Hex2Cer 18:1;O2/18:0

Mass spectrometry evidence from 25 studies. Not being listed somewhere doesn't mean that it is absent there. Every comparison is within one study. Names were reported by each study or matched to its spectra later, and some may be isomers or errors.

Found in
• blood plasma (Homo sapiens) — 4 studies
• blood plasma (Mus musculus) — 3 studies
• liver (Mus musculus) — 3 studies
• Th17 cells (Homo sapiens) — 2 studies
• hypothalamus (Mus musculus) — 2 studies
• medulla (Mus musculus) — 2 studies
• midbrain (Mus musculus) — 2 studies
• olfactory bulb (Mus musculus) — 2 studies
• pons (Mus musculus) — 2 studies
• thalamus (Mus musculus) — 2 studies
• blood serum (Bos taurus) — 1 study
• visceral adipose tissue (Homo sapiens) — 1 study
• melanoma xenograft tumor (Homo sapiens with Mus musculus) — 1 study
• bone (Homo sapiens) — 1 study
• stool (Homo sapiens) — 1 study
• superior frontal grey matter (Homo sapiens) — 1 study
• superior frontal white matter (Homo sapiens) — 1 study
• superior parietal grey matter (Homo sapiens) — 1 study
• superior parietal white matter (Homo sapiens) — 1 study
• hippocampus (Homo sapiens) — 1 study
• aortic valve (Homo sapiens) — 1 study
• feces (Homo sapiens) — 1 study
• MIA PaCa-2 cells (Homo sapiens) — 1 study
• HT-1080 cells (Homo sapiens) — 1 study
• heart (Mus musculus) — 1 study
• cerebral cortex (Mus musculus) — 1 study
• cerebellum (Mus musculus) — 1 study
• hippocampus (Mus musculus) — 1 study
• basal ganglia (Mus musculus) — 1 study
• brain (Mus musculus) — 1 study

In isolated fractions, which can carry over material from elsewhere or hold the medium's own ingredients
• kidney cortex, mitochondria (Rattus norvegicus) — 1 study

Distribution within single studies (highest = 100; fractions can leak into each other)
• Mus musculus: thalamus 100, medulla 97, midbrain 94, pons 91, down to olfactory bulb 11

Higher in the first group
• tricuspid aortic valve tissue from female patients with fibro-calcific aortic valve disease | calcific vs mildly diseased section | 4x (n=6)
• tricuspid aortic valve tissue from male patients with fibro-calcific aortic valve disease | calcific vs mildly diseased section | 2.1x (n=8)
• plasma of mice bearing A375 human melanoma xenografts | long-chain triglyceride ketogenic diet vs control diet | 1.6x (n=11)
• plasma of mice bearing A375 human melanoma xenografts | LCT-MCT ketogenic diet vs control diet | 2x (n=10)
• plasma of mice bearing WM3000 human melanoma xenografts | long-chain triglyceride ketogenic diet vs control diet | 1.5x (n=12)

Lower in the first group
• postmortem superior frontal white matter of human brain | FTD with GRN mutation vs controls | 2.1x (n=6)

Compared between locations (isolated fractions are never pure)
• brain regions of 92-week-old wild-type C57BL/6N mice | olfactory bulb vs cerebral cortex | 5.9x lower (n=15)